Mus musculus A-kinase anchor protein 8-like (Akap8l)

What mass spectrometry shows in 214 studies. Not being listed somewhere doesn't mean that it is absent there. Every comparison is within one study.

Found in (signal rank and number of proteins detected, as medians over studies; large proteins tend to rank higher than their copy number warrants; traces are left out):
- primary neurons — rank 950 of 9200 (1 study)
- forebrain excitatory neurons — rank 1100 of 4700 (1 study)
- round spermatids — rank 1400 of 6100 (2 studies, 870 to 1900)
- MIN6 cells — rank 2000 of 8300 (1 study)
- γδT17 cells — rank 1800 of 6100 (1 study)
- primary hepatocytes — rank 1600 of 4900 (2 studies, 57 to 3200)
- Neuro-2a cells — rank 2100 of 6900 (3 studies, 1100 to 3100)
- cerebral microvessels — rank 1200 of 2300 (1 study)
- naive CD4+ T cells — rank 1700 of 4200 (2 studies)
- Th2 cells — rank 2400 of 7200 (1 study)
- mast cells — rank 2300 of 6600 (1 study)
- lung fibroblasts — rank 2400 of 7100 (1 study)
- cortical GFP-negative cells — rank 2000 of 4700 (1 study)
- spleen B cells — rank 2200 of 5900 (2 studies, 2000 to 2500)
- spermatocytes — rank 2400 of 7000 (1 study)
- intestinal crypts — rank 1900 of 4100 (1 study)
- E0771 cells — rank 2400 of 6000 (1 study)
- forebrain — rank 2700 of 7600 (1 study)
- microglia — rank 2600 of 7000 (5 studies, 2100 to 3600)
- spermatogonia — rank 2400 of 5900 (2 studies, 1700 to 3000)
- blood myeloid cells — rank 2400 of 6000 (1 study)
- cancer-associated fibroblasts — rank 2300 of 5500 (1 study)
- B cells — rank 2500 of 6000 (3 studies, 1600 to 2800)
- B16-F10 cells — rank 2800 of 7400 (1 study)
- ML-1 cells — rank 2700 of 7000 (1 study)
- glomerulus — rank 2800 of 7400 (2 studies, 2200 to 3400)
- dentate gyrus granule cell layer — rank 2000 of 3700 (1 study)
- naive CD8+ T cells — rank 2300 of 4700 (2 studies, 1900 to 2700)
- hepatoma cells — rank 3200 of 8600 (1 study)
- neural retina — rank 2800 of 6200 (2 studies, 2600 to 3000)
- prefrontal cortex — rank 2800 of 6200 (3 studies, 2600 to 3900)
- fibroblasts — rank 3200 of 7900 (1 study)
- BV-2 cells — rank 3100 of 7100 (2 studies, 1200 to 5000)
- J774A.1 cells — rank 2900 of 5900 (1 study)
- retina — rank 2900 of 5900 (6 studies, 2300 to 4000)
- spleen T cells — rank 2200 of 3300 (1 study)
- cerebral cortex — rank 3100 of 6700 (4 studies, 2800 to 3700)
- lymph node T cells — rank 3200 of 7000 (1 study)
- hepatocytes — rank 2800 of 5300 (4 studies, 1100 to 3600)
- T cells — rank 3000 of 6100 (3 studies, 2400 to 5100)
- testis — rank 3300 of 7200 (5 studies, 2500 to 3800)
- cortical neurons — rank 2900 of 5800 (6 studies, 1600 to 3800)
- natural killer cells — rank 2600 of 4600 (1 study)
- astrocytes — rank 3100 of 6200 (1 study)
- pancreatic islets — rank 3600 of 8400 (3 studies, 3100 to 5300)
- hippocampal CA pyramidal cell layer — rank 2400 of 3800 (1 study)
- CD4+ T cells — rank 3300 of 7100 (5 studies, 1600 to 4900)
- activated CD4+ T cells — rank 2600 of 4400 (1 study)
- GT1-7 cells — rank 2600 of 4200 (1 study)
- pluripotent stem cells — rank 3300 of 7000 (1 study)
- cortical neurons (Mus musculus with West Nile virus) — rank 2900 of 4800 (1 study)
- peritoneal exudate cells — rank 2800 of 4700 (1 study)
- activated B cells — rank 3700 of 7800 (2 studies, 3200 to 4100)
- Th17 cells — rank 3200 of 6000 (1 study)
- MH22a cells — rank 3300 of 6300 (1 study)
- gastruloids — rank 3000 of 5000 (1 study)
- embryonic stem cells — rank 3300 of 6200 (10 studies, middle half 2900 to 3700)
- inhibitory forebrain neurons — rank 2600 of 3800 (1 study)
- marginal zone B cells — rank 3000 of 4900 (1 study)
- splenic marginal zone B cells — rank 3100 of 4900 (1 study)
- B16 cells — rank 3300 of 5600 (1 study)
- bone marrow-derived macrophages — rank 3900 of 8000 (2 studies, 3400 to 4400)
- NIH-3T3 cells — rank 2900 of 4300 (1 study)
- CGR8 cells — rank 3500 of 6000 (1 study)
- dorsal root ganglion — rank 4200 of 8800 (2 studies, 4100 to 4300)
- pancreatic cancer cells — rank 3800 of 7100 (1 study)
- peritoneal mast cells — rank 3100 of 4700 (1 study)
- heart — rank 3300 of 5400 (4 studies, 2500 to 4000)
- peritoneal macrophages — rank 3800 of 6800 (1 study)
- IMG microglial cells — rank 4100 of 7700 (2 studies, 3600 to 4600)
- immortalized bone marrow-derived macrophages — rank 3800 of 6300 (1 study)
- cultured microglia — rank 4000 of 7000 (1 study)
- CD8+ T cells — rank 4000 of 6900 (8 studies, middle half 2700 to 4600)
- thalamus — rank 4600 of 8800 (1 study)
- liver — rank 3900 of 6500 (14 studies, middle half 3200 to 4900)
- spleen — rank 4400 of 8200 (6 studies, 3300 to 5600)
- mIMCD3 cells — rank 3600 of 5400 (1 study)
- Ba/F3 cells — rank 3700 of 5700 (1 study)
- brain — rank 4300 of 7600 (7 studies, 3300 to 5800)
- BMA3.1A7 cells — rank 3700 of 5500 (1 study)
- glomeruli — rank 5000 of 9700 (1 study)
- NSC-34 cells — rank 4000 of 6300 (1 study)
- colon — rank 4400 of 7500 (1 study)
- muscle stem cells — rank 4200 of 6900 (1 study)
- neuroblastoma tumor — rank 4600 of 8200 (2 studies, 4200 to 5000)
- thoracic aorta — rank 4500 of 7900 (1 study)
- lung adenocarcinoma cells — rank 3800 of 5500 (1 study)
- cerebellum — rank 4000 of 6000 (2 studies, 3700 to 4300)
- hippocampus — rank 4200 of 6500 (5 studies, 1900 to 5000)
- spinal cord stem cell cultures — rank 4600 of 7700 (1 study)
- embryonic fibroblasts — rank 4200 of 6600 (8 studies, middle half 3300 to 4400)
- striatum — rank 4600 of 7800 (3 studies, 4500 to 4900)
- thymus — rank 4700 of 7900 (2 studies, 3900 to 5400)
- podocytes — rank 4500 of 7400 (1 study)
- RAW264.7 cells — rank 4200 of 6200 (1 study)
- pancreas — rank 4600 of 7400 (2 studies, 4500 to 4700)
- spinal cord macrophages — rank 4900 of 8400 (1 study)
- splenic red pulp macrophages — rank 4300 of 6400 (1 study)
- lung — rank 4300 of 6300 (5 studies, 1800 to 5900)
- posterior presomitic mesoderm — rank 4700 of 7400 (1 study)
- embryo head — rank 4700 of 7400 (1 study)
- spinal cord — rank 4600 of 6900 (1 study)
- anterior presomitic mesoderm — rank 4900 of 7500 (1 study)
- somites — rank 4900 of 7500 (1 study)
- ovary — rank 5100 of 7900 (1 study)
- kidney — rank 6100 of 11000 (1 study)
- blood progenitor cells — rank 5400 of 8300 (1 study)
- colon epithelial cells — rank 5300 of 7700 (1 study)
- kidney glomerulus — rank 5800 of 8800 (1 study)
- hippocampal neurons — rank 5500 of 8000 (1 study)
- intestine — rank 5600 of 8000 (1 study)

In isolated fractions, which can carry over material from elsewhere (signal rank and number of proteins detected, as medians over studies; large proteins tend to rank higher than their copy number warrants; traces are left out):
- brain, pericentric heterochromatin — rank 200 of 2800 (1 study)
- liver, pericentric heterochromatin — rank 330 of 2100 (1 study)
- brain, nucleus — rank 440 of 3100 (1 study)
- liver, nucleus — rank 540 of 2800 (1 study)
- iKras PDAC cells, RNA-bound proteins (OOPS interface) — rank 540 of 2200 (1 study)
- induced regulatory T cells, cell surface — rank 630 of 2400 (1 study)
- embryonic stem cells, chromatin — rank 1000 of 4200 (3 studies, 480 to 1400)
- early differentiated embryonic stem cells, chromatin — rank 1100 of 4200 (1 study)
- pluripotent stem cells, chromatin — rank 1400 of 5600 (1 study)

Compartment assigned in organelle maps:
- nucleus — liver

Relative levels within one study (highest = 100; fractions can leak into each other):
- microglia 100, cultured microglia 35, BV-2 cells 18
- brain 100, kidney 58, liver 53

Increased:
- LPS plus dexamethasone vs LPS alone (24 h), in bone marrow-derived macrophages differentiated in vitro with M-CSF from C57BL/6J mice: 1.5-fold (n=4)
- Usp30 knockout vs wild type, both restimulated with anti-CD3 for 4.5 h plus cycloheximide, in in vitro activated cytotoxic T lymphocytes from mouse, maintained in IL-2: 1.9-fold (n=4)
- 48 h of epiblast-like cell induction vs untreated, in mouse embryonic stem cells (E14TG2a) differentiated towards epiblast-like cells: 1.5-fold (n=4)
- 72 h of epiblast-like cell induction vs untreated, in mouse embryonic stem cells (E14TG2a) differentiated towards epiblast-like cells: 1.9-fold (n=4)
- serum/LIF steady state vs 2iL ground state, in mouse E14Tg2a embryonic stem cells: 1.6-fold (n=3)
- epiblast-like stem cells (72 h) vs 2iL ground state, in mouse E14Tg2a embryonic stem cells: 1.9-fold (n=3)
- Ctu1 knockout vs control, both with 50 nM rapamycin, in mouse EPP2 pancreatic cancer cells with doxycycline-induced Cas9: 1.6-fold (n=5)
- Elp3 knockout vs control, both with 50 nM rapamycin, in mouse EPP2 pancreatic cancer cells with doxycycline-induced Cas9: 1.9-fold (n=5)
- day 4 neutrophils vs day 0 progenitors, control cells, in neutrophils differentiated from mouse Hoxb8 cells for 4 days vs mouse Hoxb8 cell-derived progenitors, before differentiation: 1.5-fold (n=3)
- Ndufs4 knockout vs non-targeting control, in allograft tumors of mouse melanoma cells grown in C57BL/6 mice: 1.7-fold (n=4)
- E15.5 vs E14, in neocortex lysate of CD-1 mice: 1.9-fold (n=3)
- Psmb7 knockout vs ROSA control knockout, untreated, in RAW264.7-Dox-Cas9 mouse macrophage cells with Cas9 induced by doxycycline: 1.6-fold (n=3)
- Mov10l1 conditional knockout vs littermate control, in testes of adult mice: 1.9-fold (n=5)

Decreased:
- LPS + IL-4 stimulation vs naive, in primary B cells from mouse lymph nodes, activated in culture: 2.1-fold (n=3)
- activated vs naive, in primary B cells from mouse lymph nodes: 2.3-fold (n=3)
- LPS and IL-4 (24 h) vs naive, in CD19+ B cells sorted from lymph nodes of adult C57BL/6 mice: 2.1-fold (n=3)
- anti-CD40 (40 h) vs naive, in B cells purified from lymph nodes of adult C57BL/6 mice: 1.8-fold (n=3)
- anti-CD40 + IL-4 (40 h) vs naive, in B cells purified from lymph nodes of adult C57BL/6 mice: 2.1-fold (n=3)
- anti-IgM (40 h) vs naive, in B cells purified from lymph nodes of adult C57BL/6 mice: 2.9-fold (n=3)
- anti-IgM + anti-CD40 (40 h) vs naive, in B cells purified from lymph nodes of adult C57BL/6 mice: 4.7-fold (n=3); this study has 2 more such comparisons
- diet-induced obesity (high-fat diet) vs normal chow control, in brown adipose tissue of adult male C57BL/6J mice: quantified only in chow control (n=6)
- CD3/CD28 stimulation for 48 h vs not stimulated, Foxk1 knockout, in CD8+ T cells from wild-type mice: 3.7-fold (n=4)
- liver-specific Lonp1 knockout vs wild type, in liver of mice: 1.8-fold (n=3)
- old (24 months) vs young (3 months), in whole lung of C57BL/6 mice: quantified only in young (n=4)
- 32 °C vs 37 °C, both in 350 mOsm/l medium, in quiescent primary lung fibroblasts from mice, grown to confluence in culture: 1.4-fold (n=2)
- postnatal day 5 vs day 2, in oocytes isolated from mouse ovaries: 5.7-fold (n=6)
- postnatal day 10 vs day 5, in oocytes isolated from mouse ovaries: quantified only in P5 (n=6)
- beta-cell Vps41 knockout vs floxed control, in pancreatic islets of female mice: 1.5-fold (n=3)
- 24 h 2D culture of primary hepatocytes vs whole liver, in primary hepatocytes isolated from liver of adult male C57BL/6NTac mice and 2D-cultured vs liver of adult male C57BL/6NTac mice: 1.6-fold (n=8)

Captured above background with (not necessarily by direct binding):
- UV cross-linked vs non-cross-linked, wild type, in RNA-bound peptides from brain cells of 12-week-old wild-type and R6/2 Huntington's disease model mice: quantified only in WT UV (n=5)
- UV cross-linked vs non-cross-linked, R6/2 model, in RNA-bound peptides from brain cells of 12-week-old wild-type and R6/2 Huntington's disease model mice: quantified only in HD UV (n=5)
- BirA*-LSD1 pull-down vs BirA*-NLS, retinoic acid for 24 h, in streptavidin pull-downs from mouse embryonic stem cells stably expressing BirA* fusion proteins: 2.3-fold (n=4)
- wild-type SFPQ pull-down vs empty vector, in co-immunoprecipitations from mouse N2A cells expressing HA-tagged human SFPQ variants or empty vector: 2.5-fold (n=4)
- altSFPQ pull-down vs empty vector, in co-immunoprecipitations from mouse N2A cells expressing HA-tagged human SFPQ variants or empty vector: 2.2-fold (n=4)
- FLAG-Trnp1 pull-down vs untagged Trnp1 control, in anti-FLAG pull-downs from nuclear extracts of mouse P19 cells expressing Trnp1: 62-fold (n=3)
- FLAG-delta1-16 Trnp1 pull-down vs untagged delta1-16 Trnp1 control, in anti-FLAG pull-downs from nuclear extracts of mouse P19 cells expressing Trnp1 lacking amino acids 1-16: quantified only in FLAG-delta1-16 (n=3)
- wild-type Cplx4 peptide pull-down vs SNARE-binding-deficient mutant Cplx4 peptide pull-down, in Cplx4 peptide affinity purifications from detergent extracts of adult mouse retina: 2.1-fold (n=6, technical repeats)
- anti-DDX41 pull-down from wild-type vs IgG control pull-down, in anti-DDX41 or IgG immunoprecipitates from mouse retina: 4.7-fold (n=4)

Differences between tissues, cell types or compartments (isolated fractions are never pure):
- kidney vs brain, in Mus musculus: 1.8-fold lower (n=2)
- kidney vs liver, ZT10, in Mus musculus nuclear extract: 2.4-fold lower (n=3)
- liver vs brain, in Mus musculus: 1.9-fold lower (n=2)
- outer nuclear layer vs photoreceptor segments, in control mice, in Mus musculus: 9.8-fold higher (n=6)

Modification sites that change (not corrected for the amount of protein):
- S284 phosphorylation (Q9R0L7): JAK2 V617F vs wild-type JAK2, both untreated, in mouse Ba/F3 pro-B cells expressing JAK2: 2.5-fold lower (n=4)
- S284 phosphorylation (Q9R0L7): quizartinib (24 h) vs untreated, in mouse Ba/F3 cells expressing FLT3-ITD with the insertion in the juxtamembrane domain: 2.2-fold higher (n=4)
- S284 phosphorylation (Q9R0L7): 450 mOsm/l medium vs 350 mOsm/l control, both at 37 °C, in quiescent primary lung fibroblasts from mice, grown to confluence in culture: 1.7-fold higher (n=2)
- S284 phosphorylation (Q9R0L7): 32 °C vs 37 °C, both in 350 mOsm/l medium, in quiescent primary lung fibroblasts from mice, grown to confluence in culture: 3.2-fold lower (n=2)